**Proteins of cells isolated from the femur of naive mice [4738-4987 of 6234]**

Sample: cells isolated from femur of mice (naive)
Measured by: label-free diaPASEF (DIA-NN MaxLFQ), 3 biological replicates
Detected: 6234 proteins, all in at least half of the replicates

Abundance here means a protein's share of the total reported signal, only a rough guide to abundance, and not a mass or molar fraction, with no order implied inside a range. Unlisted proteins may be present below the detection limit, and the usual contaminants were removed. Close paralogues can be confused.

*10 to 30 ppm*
Aamdc
Abcc1
Abcd2
Ablim1
Abt1
Abtb3
Actr10
Ago3/Ago2/Ago1
Ankhd1
Arhgap26
Arih2
Atad5
Atp11b
Atp1b2
Atpaf1
Atxn3
Axl
Becn1
Bgn
Bicra
Blnk
Bloc1s1
Bloc1s4
Bmerb1
Bod1
Bptf
Brat1
Carmil1
Casp9
Cd300lf
Cdc23
Cdipt
Ceacam1/Ceacam2
Cenpa
Cfap418
Chd1
Chil4
Chkb
Chst1
Cib1
Clp1
Clpb
Clptm1
Cnot8
Coa7
Cog8
Col6a2
Cpn1
Crnkl1
Crtc3
Csgalnact2
Daam2
Dcaf1
Dcaf7
Dcxr
Ddx56
Dennd1a
Dennd1b
Dimt1
Dnaja4
Dnajc19
Ebp
Elac2
Emc3
Enpp5
Eri1
Esf1
Ezh2
Fam177a1
Fam234a
Fkbp10
Fmnl2
Frmd8
Gabpb2
Gatc
Gdap2
Gfm2
Gga3
Gimap1
Gimap8
Gins1
Gja1
Gm11639
Gm56451
Gnaq
Golga4
Gpaa1
Gpatch1
Gstt2
Gtf2e2
H2-T24
Haao
Haus4
Hsdl1
Icoslg
Ifit3
Igfbp2
Il1r2
Il1rn
Imp4
Inf2
Ints8
Jmjd1c
Khnyn
Kif23
Lama1
Lilrb4a
Limk2
Llph
Lrrc57
LRWD1
Maea
Man2c1
Map2k2
Map3k7
Map4k1
Mavs
Maz
Mbd1
Mblac1
Mcl1
Mfap4
Mgat1
Mgl2
Mindy3
Minpp1
Mllt10
Morf4l1
Mospd2
Mpc2
Mrpl40
Mrpl44
Mrps26
Mrps27
Mrps9
Msl1
Mta3
Mthfs
Myo1d
Myof
N4bp1
Naa20
Nacc1
Ncoa2
Ndufaf7
Nfatc2ip
Nkiras2
Notch2
Nsmce3
Nsrp1
Nudt16l1
Oard1
Ogn
Orc1
Orc2
Osbpl1a
Osgep
Otulin
Pak1
Parp10
Parp2
Pdxp
Pelo
Pex11b
Pex3
Pex39
Phrf1
Pik3cb
Pira12
Pirb
Ppip5k2
Ppp4r3b
Prpf38b
Ptcd3
Ptgis
Ptrhd1
Pvr
Q8C3W1 Uncharacterized protein C1orf198 homolog
Ralbp1
Rapgef6
Rasa1
Rbm12b2/Rbm12b1
Rcor3/Rcor1
Rftn1
Ric1
Rin1
Rnf181
Rnf2
Rngtt
Rps19bp1
RtcA
Sars2
Sco2
Sdhaf4
Sel1l
Serpina10
Serpinb6b
Slc27a1
Slc28a2
Slc37a2
Slc44a1
Smdt1
Smg5
Smg6
Snx20
Snx22
Snx33
Soat1
Spen
Sppl2a
Spryd3
Srek1
Srp9
Stard5
Sugp1
Taf5
Tbc1d9b
Thada
Thoc7
Tmem126a
Tmem263
Tmub2
Tor1aip2
Trabd
Trappc11
Triap1
Trim12c
Trim47
Trpm7
Ttll1
Tubgcp3
Txlng
Uba3
Ube2g1
Ubxn6
Unc93b1
Unk
Uqcc3
Usf2
Usp16
Utp4
Vezf1
Washc4
Wasl
Wls
Wtap
Xpr1
Ybx1
Ythdc2
Zeb2